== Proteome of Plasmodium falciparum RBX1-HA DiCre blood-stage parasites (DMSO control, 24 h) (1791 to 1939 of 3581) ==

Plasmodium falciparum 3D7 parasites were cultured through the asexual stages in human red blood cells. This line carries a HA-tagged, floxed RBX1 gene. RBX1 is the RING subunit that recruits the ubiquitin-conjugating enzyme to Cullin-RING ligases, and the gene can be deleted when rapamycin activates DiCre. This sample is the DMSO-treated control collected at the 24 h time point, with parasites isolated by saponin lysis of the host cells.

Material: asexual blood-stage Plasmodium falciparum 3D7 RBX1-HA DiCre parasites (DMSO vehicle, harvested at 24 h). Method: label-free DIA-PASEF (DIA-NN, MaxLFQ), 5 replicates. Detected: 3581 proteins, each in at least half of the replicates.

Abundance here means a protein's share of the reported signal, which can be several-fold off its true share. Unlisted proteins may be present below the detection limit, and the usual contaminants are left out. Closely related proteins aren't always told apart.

{"rank": 1791, "gene": "PF3D7_0313100", "accession": "O77341", "description": "Ubiquitin-protein ligase, putative", "share (ppm)": 51}
{"rank": 1792, "gene": "PF3D7_0928200", "accession": "Q8I2M7", "description": "Uncharacterized protein", "share (ppm)": 51}
{"rank": 1793, "gene": "PFC0225c", "accession": "O97235", "description": "Elongation factor Ts, mitochondrial", "share (ppm)": 51}
{"rank": 1794, "gene": "PF3D7_0816400", "accession": "C0H4U9", "description": "EF-hand calcium-binding domain-containing protein, putative", "share (ppm)": 51}
{"rank": 1795, "gene": "PF3D7_0915700", "accession": "Q8I2Z5", "description": "Cytochrome c oxidase subunit ApiCOX30, putative", "share (ppm)": 51}
{"rank": 1796, "gene": "PF3D7_1429400", "accession": "Q8ILH0", "description": "rRNA (Adenosine-2'-O-)-methyltransferase, putative", "share (ppm)": 51}
{"rank": 1797, "gene": "PF3D7_0809900", "accession": "Q8IAT4", "description": "JmjC domain-containing protein, putative", "share (ppm)": 51}
{"rank": 1798, "gene": "PF3D7_1408400", "accession": "Q8IM12", "description": "FANCJ-like helicase, putative", "share (ppm)": 51}
{"rank": 1799, "gene": "PF3D7_0825400", "accession": "C0H4X8", "description": "ATP synthase-associated protein, putative", "share (ppm)": 51}
{"rank": 1800, "gene": "PF3D7_0522300", "accession": "C0H4F7", "description": "18S rRNA (Guanine-N(7))-methyltransferase, putative", "share (ppm)": 51}
{"rank": 1801, "gene": "PF3D7_0218700", "accession": "O96267", "description": "Pre-mRNA-processing protein 45, putative", "share (ppm)": 51}
{"rank": 1802, "gene": "PF3D7_1132000", "accession": "Q8II45", "description": "Ubiquitin-like protein, putative", "share (ppm)": 51}
{"rank": 1803, "gene": "PF3D7_1363100", "accession": "A0A5K1K9B5", "description": "Uncharacterized protein", "share (ppm)": 51}
{"rank": 1804, "gene": "PF3D7_1111200", "accession": "Q8IIQ0", "description": "WW domain-containing protein", "share (ppm)": 51}
{"rank": 1805, "gene": "PF3D7_0109500", "accession": "Q8I249", "description": "N-acetyltransferase, GNAT family, putative", "share (ppm)": 50}
{"rank": 1806, "gene": "PF3D7_1127800", "accession": "Q8II85", "description": "TFIIS central domain-containing protein, putative", "share (ppm)": 50}
{"rank": 1807, "gene": "PF3D7_1408900", "accession": "Q8IM07", "description": "tRNA-dihydrouridine synthase", "share (ppm)": 50}
{"rank": 1808, "gene": "PF3D7_1462100", "accession": "Q8IKL3", "description": "Uncharacterized protein", "share (ppm)": 50}
{"rank": 1809, "gene": "PF3D7_1004200", "accession": "Q8IJZ5", "description": "WD repeat-containing protein, putative", "share (ppm)": 50}
{"rank": 1810, "gene": "PF3D7_1464000", "accession": "Q8IKJ7", "description": "YL1 nuclear protein, putative", "share (ppm)": 50}
{"rank": 1811, "gene": "PF3D7_1110700", "accession": "A0A143ZXR3", "description": "Actin-like protein, putative", "share (ppm)": 50}
{"rank": 1812, "gene": "PF3D7_1419900", "accession": "Q8ILQ1", "description": "Cleavage and polyadenylation specificity factor subunit 4, putative", "share (ppm)": 50}
{"rank": 1813, "gene": "PF3D7_0104300", "accession": "Q8I296", "description": "Ubiquitin carboxyl-terminal hydrolase 1, putative", "share (ppm)": 50}
{"rank": 1814, "gene": "PF3D7_0317500", "accession": "O77382", "description": "Kinesin-5", "share (ppm)": 50}
{"rank": 1815, "gene": "PF3D7_1112400", "accession": "Q8IIN9", "description": "CST complex subunit STN1", "share (ppm)": 50}
{"rank": 1816, "gene": "PF12", "accession": "C6KSX0", "description": "Merozoite surface protein P12", "share (ppm)": 50}
{"rank": 1817, "gene": "PF3D7_0221200", "accession": "Q8I652", "description": "Uncharacterized protein", "share (ppm)": 50}
{"rank": 1818, "gene": "PF3D7_0505100", "accession": "Q8I451", "description": "Trafficking protein particle complex subunit 8, putative", "share (ppm)": 50}
{"rank": 1819, "gene": "PF3D7_0613800", "accession": "C6KSY0", "description": "AP2 domain transcription factor, putative", "share (ppm)": 50}
{"rank": 1820, "gene": "PF3D7_0516400", "accession": "Q8I3U4", "description": "Phosducin-like protein 1, putative", "share (ppm)": 50}
{"rank": 1821, "gene": "PF3D7_1329000", "accession": "Q8IE49", "description": "DNA-directed RNA polymerase subunit", "share (ppm)": 50}
{"rank": 1822, "gene": "PF3D7_1122700", "accession": "Q8IID6", "description": "Uncharacterized protein", "share (ppm)": 50}
{"rank": 1823, "gene": "PF3D7_1314700", "accession": "Q8IEG8", "description": "Pinin/SDK/MemA domain-containing protein, putative", "share (ppm)": 50}
{"rank": 1824, "gene": "PF3D7_1022100", "accession": "C6S3D3", "description": "protein-histidine N-methyltransferase", "share (ppm)": 50}
{"rank": 1825, "gene": "PF3D7_0207700", "accession": "O96164", "description": "Serine repeat antigen 4", "share (ppm)": 50}
{"rank": 1826, "gene": "PF3D7_1329600", "accession": "A0A5K1K8T4", "description": "Uncharacterized protein", "share (ppm)": 50}
{"rank": 1827, "gene": "PF3D7_1141600", "accession": "Q8IHU9", "description": "Dolichol-phosphate mannosyltransferase subunit 1", "share (ppm)": 50}
{"rank": 1828, "gene": "PF3D7_1228800", "accession": "Q8I5D0", "description": "WD repeat-containing protein, putative", "share (ppm)": 50}
{"rank": 1829, "gene": "PF3D7_1321400", "accession": "Q8IEA0", "description": "Palmitoyltransferase", "share (ppm)": 50}
{"rank": 1830, "gene": "PF3D7_1408200", "accession": "Q8IM14", "description": "AP2 domain transcription factor AP2-G2, putative", "share (ppm)": 50}
{"rank": 1831, "gene": "PF3D7_1462900", "accession": "Q8IKK6", "description": "ATPase AAA-type core domain-containing protein", "share (ppm)": 49}
{"rank": 1832, "gene": "PF3D7_1345400", "accession": "A0A5K1K9F6", "description": "Uncharacterized protein", "share (ppm)": 49}
{"rank": 1833, "gene": "PF3D7_1426800", "accession": "Q8ILJ6", "description": "Uncharacterized protein", "share (ppm)": 49}
{"rank": 1834, "gene": "PF3D7_1138700", "accession": "Q8IHX8", "description": "Uncharacterized protein", "share (ppm)": 49}
{"rank": 1835, "gene": "PF3D7_1241500", "accession": "Q8I514", "description": "Uncharacterized protein", "share (ppm)": 49}
{"rank": 1836, "gene": "PF3D7_1346400", "accession": "C0H5H6", "description": "VPS13 domain-containing protein, putative", "share (ppm)": 49}
{"rank": 1837, "gene": "PF3D7_0910300", "accession": "Q8I349", "description": "Uncharacterized protein", "share (ppm)": 49}
{"rank": 1838, "gene": "PF3D7_1106700", "accession": "Q8IIT6", "description": "DNA replication ATP-dependent helicase/nuclease DNA2, putative", "share (ppm)": 49}
{"rank": 1839, "gene": "PF3D7_1222500", "accession": "Q8I5J0", "description": "Diphthine--ammonia ligase", "share (ppm)": 49}
{"rank": 1840, "gene": "PF3D7_1203400", "accession": "Q8I611", "description": "Major facilitator superfamily domain-containing protein, putative", "share (ppm)": 49}
{"rank": 1841, "gene": "PF3D7_0723000", "accession": "Q8IBM3", "description": "tRNA(His) guanylyltransferase", "share (ppm)": 49}
{"rank": 1842, "gene": "PF3D7_1307000", "accession": "Q8IEP5", "description": "Exosome complex component RRP40, putative", "share (ppm)": 49}
{"rank": 1843, "gene": "PF3D7_0615000", "accession": "C6KSZ1", "description": "Uncharacterized protein", "share (ppm)": 49}
{"rank": 1844, "gene": "PF3D7_0107400", "accession": "Q8I267", "description": "ATP synthase-associated protein, putative", "share (ppm)": 48}
{"rank": 1845, "gene": "PF3D7_1356100", "accession": "Q8IDE1", "description": "Uncharacterized protein", "share (ppm)": 48}
{"rank": 1846, "gene": "PF3D7_0109600", "accession": "Q8I248", "description": "Cold-shock protein, putative", "share (ppm)": 48}
{"rank": 1847, "gene": "PF3D7_1209400", "accession": "Q8I5V5", "description": "Probable cytosolic iron-sulfur protein assembly protein CIAO1 homolog", "share (ppm)": 48}
{"rank": 1848, "gene": "PF3D7_1460100", "accession": "Q8IKN0", "description": "FYVE and coiled-coil domain-containing protein", "share (ppm)": 48}
{"rank": 1849, "gene": "PF3D7_1423800", "accession": "Q8ILL4", "description": "Vacuolar protein sorting-associated protein 3, putative", "share (ppm)": 48}
{"rank": 1850, "gene": "PF3D7_0930900", "accession": "C0H578", "description": "NifU-like protein, putative", "share (ppm)": 48}
{"rank": 1851, "gene": "PF3D7_1473500", "accession": "Q8IKA2", "description": "Uncharacterized protein", "share (ppm)": 48}
{"rank": 1852, "gene": "PF3D7_1452200", "accession": "Q8IKV4", "description": "Aminomethyltransferase, putative", "share (ppm)": 48}
{"rank": 1853, "gene": "PF3D7_0313000", "accession": "O77363", "description": "Uncharacterized protein", "share (ppm)": 48}
{"rank": 1854, "gene": "PF3D7_1218900", "accession": "Q8I5L8", "description": "WD repeat-containing protein, putative", "share (ppm)": 48}
{"rank": 1855, "gene": "PF3D7_0816000", "accession": "Q8IAZ7", "description": "Ribosome assembly protein RRB1, putative", "share (ppm)": 48}
{"rank": 1856, "gene": "PF3D7_1327700", "accession": "A0A5K1K8T6", "description": "Regulator of nonsense transcripts 3B, putative", "share (ppm)": 48}
{"rank": 1857, "gene": "PF3D7_1442500", "accession": "Q8IL46", "description": "Geranylgeranyl transferase type-2 subunit alpha", "share (ppm)": 48}
{"rank": 1858, "gene": "PF3D7_1011000", "accession": "Q8IJT5", "description": "Inner membrane complex sub-compartment protein 1", "share (ppm)": 48}
{"rank": 1859, "gene": "PF3D7_1357500", "accession": "Q8IDD0", "description": "DNA helicase, putative", "share (ppm)": 48}
{"rank": 1860, "gene": "PF3D7_0708100", "accession": "Q8IC08", "description": "DNA-directed RNA polymerases I, II, and III subunit RPABC5", "share (ppm)": 48}
{"rank": 1861, "gene": "PF3D7_0303100", "accession": "O77314", "description": "CLP1 P-loop domain-containing protein, putative", "share (ppm)": 48}
{"rank": 1862, "gene": "PF3D7_0611300", "accession": "C6KSV8", "description": "ATP synthase-associated protein, putative", "share (ppm)": 48}
{"rank": 1863, "gene": "PF3D7_0724400", "accession": "Q8IBK8", "description": "Mitochondrial import inner membrane translocase subunit TIM14, putative", "share (ppm)": 48}
{"rank": 1864, "gene": "PF3D7_1419100", "accession": "Q8ILQ9", "description": "ATP-dependent RNA helicase", "share (ppm)": 48}
{"rank": 1865, "gene": "PF3D7_1458100", "accession": "Q8IKQ0", "description": "Protein PET117, putative", "share (ppm)": 48}
{"rank": 1866, "gene": "PF3D7_1449700", "accession": "Q8IKX8", "description": "Exosome complex exonuclease RRP6", "share (ppm)": 48}
{"rank": 1867, "gene": "PF3D7_1435700.2", "accession": "A0A144A3H8", "description": "Ataxin-2 like protein, putative", "share (ppm)": 47}
{"rank": 1868, "gene": "PF3D7_0205400", "accession": "O96149", "description": "PCI domain-containing protein, putative", "share (ppm)": 47}
{"rank": 1869, "gene": "PF3D7_0303500", "accession": "O97225", "description": "Spindle pole body protein, putative", "share (ppm)": 47}
{"rank": 1870, "gene": "PF3D7_1144600", "accession": "Q8IHS1", "description": "Transcription initiation factor IIF subunit beta, putative", "share (ppm)": 47}
{"rank": 1871, "gene": "PF3D7_1402700", "accession": "A0A144A0W9", "description": "U2 snRNP-associated SURP motif-containing protein, putative", "share (ppm)": 47}
{"rank": 1872, "gene": "PF3D7_0501900", "accession": "Q8I481", "description": "Trafficking protein particle complex subunit 13 N-terminal domain-containing protein", "share (ppm)": 47}
{"rank": 1873, "gene": "PF3D7_1124500", "accession": "Q8IIB8", "description": "Pyruvate dehydrogenase E1 component subunit alpha", "share (ppm)": 47}
{"rank": 1874, "gene": "PF3D7_0724200", "accession": "Q8IBL0", "description": "Type 2A phosphatase-associated protein 42, putative", "share (ppm)": 47}
{"rank": 1875, "gene": "PF3D7_1455300", "accession": "Q8IKS5", "description": "Pv-fam-g protein", "share (ppm)": 47}
{"rank": 1876, "gene": "PF3D7_0522600", "accession": "Q8I3N7", "description": "Inner membrane complex protein", "share (ppm)": 47}
{"rank": 1877, "gene": "PF3D7_1364400", "accession": "A0A5K1K8L4", "description": "Uncharacterized protein", "share (ppm)": 46}
{"rank": 1878, "gene": "PF3D7_1368300", "accession": "C0H5L3", "description": "Uncharacterized protein", "share (ppm)": 46}
{"rank": 1879, "gene": "PF3D7_0309800", "accession": "O77335", "description": "YTH domain-containing protein, putative", "share (ppm)": 46}
{"rank": 1880, "gene": "ORC5", "accession": "O96237", "description": "Origin recognition complex subunit 5", "share (ppm)": 46}
{"rank": 1881, "gene": "PF3D7_1364200", "accession": "A0A5K1K9A0", "description": "Nucleoporin NUP205, putative", "share (ppm)": 46}
{"rank": 1882, "gene": "PF3D7_0418700", "accession": "Q8I1Q0", "description": "RNA-binding protein NOB1, putative", "share (ppm)": 46}
{"rank": 1883, "gene": "PF3D7_1364500", "accession": "Q8ID62", "description": "Exosome complex component RRP45, putative", "share (ppm)": 46}
{"rank": 1884, "gene": "PF3D7_0403100", "accession": "Q8I1Z9", "description": "Regulator of chromosome condensation, putative", "share (ppm)": 46}
{"rank": 1885, "gene": "PF3D7_1414500", "accession": "A0A144A1E4", "description": "Atypical protein kinase, ABC-1 family, putative", "share (ppm)": 46}
{"rank": 1886, "gene": "PF3D7_1251400", "accession": "Q8I4S0", "description": "Uncharacterized protein", "share (ppm)": 46}
{"rank": 1887, "gene": "PF3D7_0220100", "accession": "O96276", "description": "DnaJ protein, putative", "share (ppm)": 46}
{"rank": 1888, "gene": "SUB1", "accession": "Q8I0V0", "description": "Subtilisin-like protease 1", "share (ppm)": 46}
{"rank": 1889, "gene": "PF3D7_1001000", "accession": "Q8IK27", "description": "Plasmodium RESA N-terminal domain-containing protein", "share (ppm)": 46}
{"rank": 1890, "gene": "PF3D7_0815400", "accession": "Q8IAZ1", "description": "ATP synthase-associated protein, putative", "share (ppm)": 46}
{"rank": 1891, "gene": "PDEbeta", "accession": "Q8I6Z7", "description": "Dual 3',5'-cyclic-AMP and -GMP phosphodiesterase beta", "share (ppm)": 46}
{"rank": 1892, "gene": "PF3D7_1033900", "accession": "Q8IJ70", "description": "Ubiquitin-conjugating enzyme E2, putative", "share (ppm)": 46}
{"rank": 1893, "gene": "PF3D7_0513100", "accession": "C0H4D5", "description": "Apicomplexan specific coiled coil protein", "share (ppm)": 46}
{"rank": 1894, "gene": "PF3D7_0729500", "accession": "Q8I6Z2", "description": "mRNA (N6-adenosine)-methyltransferase, putative", "share (ppm)": 45}
{"rank": 1895, "gene": "PF3D7_1307300", "accession": "Q8IEP2", "description": "ATP-dependent RNA helicase", "share (ppm)": 45}
{"rank": 1896, "gene": "PF3D7_0902800", "accession": "Q8I3C0", "description": "Serine repeat antigen 9", "share (ppm)": 45}
{"rank": 1897, "gene": "PF3D7_0514600", "accession": "Q8I3W2", "description": "Ribose-5-phosphate isomerase", "share (ppm)": 45}
{"rank": 1898, "gene": "PF3D7_1349600", "accession": "A0A5K1K8Z5", "description": "Uncharacterized protein", "share (ppm)": 45}
{"rank": 1899, "gene": "PF3D7_0813500", "accession": "Q8IAX1", "description": "PUB domain-containing protein, putative", "share (ppm)": 45}
{"rank": 1900, "gene": "MED6", "accession": "Q8IKE0", "description": "Mediator of RNA polymerase II transcription subunit 6", "share (ppm)": 45}
{"rank": 1901, "gene": "Q8I5Q6", "accession": "Q8I5Q6", "description": "", "share (ppm)": 45}
{"rank": 1902, "gene": "PF3D7_0822900", "accession": "Q8IB63", "description": "Uncharacterized protein", "share (ppm)": 45}
{"rank": 1903, "gene": "PF3D7_1461400", "accession": "Q8IKL8", "description": "MORN repeat protein, putative", "share (ppm)": 45}
{"rank": 1904, "gene": "PF08_0048", "accession": "C0H4W3", "description": "Probable ATP-dependent helicase PF08_0048", "share (ppm)": 45}
{"rank": 1905, "gene": "PF3D7_0524900", "accession": "Q8I3L6", "description": "tRNA 4-demethylwyosine synthase (AdoMet-dependent)", "share (ppm)": 45}
{"rank": 1906, "gene": "CLAG3.1", "accession": "O77310", "description": "Cytoadherence-linked asexual protein 3.1", "share (ppm)": 45}
{"rank": 1907, "gene": "PF3D7_0105800", "accession": "Q8I283", "description": "Cyclin-dependent kinases regulatory subunit", "share (ppm)": 45}
{"rank": 1908, "gene": "SufC", "accession": "Q8ILW0", "description": "Iron-sulfur cluster assembly protein SufC", "share (ppm)": 45}
{"rank": 1909, "gene": "PF3D7_0417800", "accession": "Q8I1Q9", "description": "Cyclin-dependent kinase 2 homolog", "share (ppm)": 45}
{"rank": 1910, "gene": "PF3D7_0504800", "accession": "C0H4C4", "description": "Uncharacterized protein", "share (ppm)": 45}
{"rank": 1911, "gene": "PF3D7_1013500", "accession": "Q8IJR0", "description": "Phosphoinositide phospholipase C", "share (ppm)": 45}
{"rank": 1912, "gene": "PF3D7_1202800", "accession": "Q8I617", "description": "DNA/RNA-binding protein, putative", "share (ppm)": 44}
{"rank": 1913, "gene": "PF3D7_0927800", "accession": "Q8I2N1", "description": "Cytochrome c oxidase subunit 5B, putative", "share (ppm)": 44}
{"rank": 1914, "gene": "PF3D7_1332300", "accession": "Q8IE05", "description": "Trafficking protein particle complex subunit 2, putative", "share (ppm)": 44}
{"rank": 1915, "gene": "PF3D7_1442400", "accession": "Q8IL47", "description": "Uncharacterized protein", "share (ppm)": 44}
{"rank": 1916, "gene": "PF3D7_0804000", "accession": "Q8IAN8", "description": "Splicing factor Cactin", "share (ppm)": 44}
{"rank": 1917, "gene": "PF3D7_1410300", "accession": "Q8ILZ2", "description": "WD repeat-containing protein, putative", "share (ppm)": 44}
{"rank": 1918, "gene": "PF3D7_0208600", "accession": "O96173", "description": "Ribosome-recycling factor", "share (ppm)": 44}
{"rank": 1919, "gene": "PF3D7_0404700", "accession": "Q8I1Y2", "description": "Dipeptidyl peptidase 1", "share (ppm)": 44}
{"rank": 1920, "gene": "RH2a", "accession": "Q8IDX6", "description": "Reticulocyte-binding protein homolog 2a", "share (ppm)": 44}
{"rank": 1921, "gene": "PF3D7_0722100", "accession": "Q8I6Z3", "description": "Protein pelota homolog", "share (ppm)": 44}
{"rank": 1922, "gene": "PF3D7_0628000", "accession": "C6KTB6", "description": "6-pyruvoyltetrahydropterin synthase", "share (ppm)": 44}
{"rank": 1923, "gene": "PF3D7_0516000", "accession": "Q8I3U8", "description": "RAP protein, putative", "share (ppm)": 44}
{"rank": 1924, "gene": "PF3D7_1309200", "accession": "Q8IEM2", "description": "Protein phosphatase PPM6, putative", "share (ppm)": 44}
{"rank": 1925, "gene": "PF3D7_1450700", "accession": "Q8IKW9", "description": "CWF21 domain-containing protein", "share (ppm)": 44}
{"rank": 1926, "gene": "PF3D7_1420300", "accession": "Q8ILP7", "description": "DNL-type zinc finger protein", "share (ppm)": 44}
{"rank": 1927, "gene": "PF3D7_0105600", "accession": "Q8I285", "description": "Uncharacterized protein", "share (ppm)": 44}
{"rank": 1928, "gene": "PF3D7_0530600", "accession": "Q8I3G2", "description": "XAP-5 DNA binding protein, putative", "share (ppm)": 44}
{"rank": 1929, "gene": "PF3D7_0720500", "accession": "C0H4N9", "description": "Uncharacterized protein", "share (ppm)": 44}
{"rank": 1930, "gene": "PF3D7_0313800", "accession": "C0H472", "description": "Uncharacterized protein", "share (ppm)": 44}
{"rank": 1931, "gene": "PF3D7_0925200", "accession": "Q8I2Q6", "description": "Ribosomal RNA-processing protein 8", "share (ppm)": 44}
{"rank": 1932, "gene": "PF3D7_0407300", "accession": "Q9U0L3", "description": "Transcription factor, putative", "share (ppm)": 44}
{"rank": 1933, "gene": "PF3D7_0613300", "accession": "C6KSX6", "description": "Rhoptry protein ROP14", "share (ppm)": 44}
{"rank": 1934, "gene": "PF3D7_0935200", "accession": "Q8I2G8", "description": "Vacuolar protein sorting-associated protein 33, putative", "share (ppm)": 44}
{"rank": 1935, "gene": "PF3D7_1036800", "accession": "Q8IJ40", "description": "Acetyl-CoA transporter, putative", "share (ppm)": 44}
{"rank": 1936, "gene": "PF3D7_0927600", "accession": "Q8I2N3", "description": "RNA-binding protein, putative", "share (ppm)": 44}
{"rank": 1937, "gene": "PF3D7_1219000", "accession": "Q8I5L7", "description": "Formin 2", "share (ppm)": 44}
{"rank": 1938, "gene": "PF3D7_1443500", "accession": "Q8IL36", "description": "Poly(A)-specific ribonuclease PARN, putative", "share (ppm)": 44}
{"rank": 1939, "gene": "PF3D7_1122500", "accession": "Q8IIE1", "description": "Uncharacterized protein", "share (ppm)": 43}